## Anionic metabolites in gastrocnemius muscle of control male C57BL/6J mice

Gastrocnemius muscle from 11-week-old male C57BL/6J mice was snap-frozen and extracted for polar metabolites. Anions such as organic acids, sugar phosphates and nucleotides were measured by capillary electrophoresis time-of-flight mass spectrometry in negative mode.

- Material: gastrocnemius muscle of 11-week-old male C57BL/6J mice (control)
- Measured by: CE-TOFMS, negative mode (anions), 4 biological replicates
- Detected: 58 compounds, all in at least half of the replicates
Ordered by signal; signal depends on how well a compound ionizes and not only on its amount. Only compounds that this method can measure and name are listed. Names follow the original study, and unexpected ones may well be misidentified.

{"name": "Lactic acid", "found_in": "4/4"}
{"name": "ATP", "found_in": "4/4"}
{"name": "Phosphocreatine", "found_in": "4/4"}
{"name": "Fructose 1,6-bisphosphate", "found_in": "4/4"}
{"name": "IMP", "found_in": "4/4"}
{"name": "Glucose 6-phosphate", "found_in": "4/4"}
{"name": "Glycerol 3-phosphate", "found_in": "4/4"}
{"name": "ADP", "found_in": "4/4"}
{"name": "Succinic acid", "found_in": "4/4"}
{"name": "Malic acid", "found_in": "4/4"}
{"name": "3-Phosphoglyceric acid", "found_in": "4/4"}
{"name": "Citric acid", "found_in": "4/4"}
{"name": "NAD+", "found_in": "4/4"}
{"name": "Fructose 6-phosphate", "found_in": "4/4"}
{"name": "AMP", "found_in": "4/4"}
{"name": "UTP", "found_in": "4/4"}
{"name": "3-Hydroxybutyric acid", "found_in": "4/4"}
{"name": "Ascorbic acid", "found_in": "4/4"}
{"name": "Fumaric acid", "found_in": "4/4"}
{"name": "Dihydroxyacetone phosphate", "found_in": "4/4"}
{"name": "Glucose 1-phosphate", "found_in": "4/4"}
{"name": "2-Phosphoglyceric acid", "found_in": "4/4"}
{"name": "Phosphoethanolamine", "found_in": "4/4"}
{"name": "GTP", "found_in": "4/4"}
{"name": "NADH", "found_in": "4/4"}
{"name": "2,3-Bisphosphoglyceric acid", "found_in": "4/4"}
{"name": "Threonic acid", "found_in": "4/4"}
{"name": "N-Acetylaspartic acid", "found_in": "4/4"}
{"name": "Isethionic acid", "found_in": "4/4"}
{"name": "4-Methyl-2-oxopentanoic acid or 3-Methyl-2-oxovaleric acid", "found_in": "4/4"}
{"name": "Pantothenic acid", "found_in": "4/4"}
{"name": "UDP", "found_in": "4/4"}
{"name": "2-Hydroxypentanoic acid", "found_in": "4/4"}
{"name": "ADP-ribose", "found_in": "4/4"}
{"name": "5-Oxoproline", "found_in": "4/4"}
{"name": "GDP", "found_in": "4/4"}
{"name": "2-Hydroxybutyric acid", "found_in": "4/4"}
{"name": "Isocitric acid", "found_in": "4/4"}
{"name": "CTP", "found_in": "4/4"}
{"name": "UDP-N-acetylglucosamine", "found_in": "4/4"}
{"name": "NADPH", "found_in": "4/4"}
{"name": "CoA", "found_in": "4/4"}
{"name": "Ribulose 5-phosphate", "found_in": "4/4"}
{"name": "Phosphoenolpyruvic acid", "found_in": "4/4"}
{"name": "2-Oxoisovaleric acid", "found_in": "3/4"}
{"name": "UDP-glucose or UDP-galactose", "found_in": "4/4"}
{"name": "Uric acid", "found_in": "4/4"}
{"name": "UMP", "found_in": "4/4"}
{"name": "FAD", "found_in": "4/4"}
{"name": "CDP", "found_in": "4/4"}
{"name": "CMP-N-acetylneuraminic acid", "found_in": "4/4"}
{"name": "Gluconic acid", "found_in": "4/4"}
{"name": "GMP", "found_in": "4/4"}
{"name": "Adenosine 3',5'-diphosphate", "found_in": "4/4"}
{"name": "2-Hydroxyisobutyric acid", "found_in": "4/4"}
{"name": "NADP+", "found_in": "4/4"}
{"name": "Adenylosuccinic acid", "found_in": "4/4"}
{"name": "CMP", "found_in": "4/4"}

Lactate dominates, followed by ATP and phosphocreatine, fitting a largely glycolytic fast-twitch muscle. Glycolytic intermediates such as fructose 1,6-bisphosphate and glucose 6-phosphate rank high. Lactate and sugar phosphates shift quickly after death, so their levels depend on how fast tissue was frozen.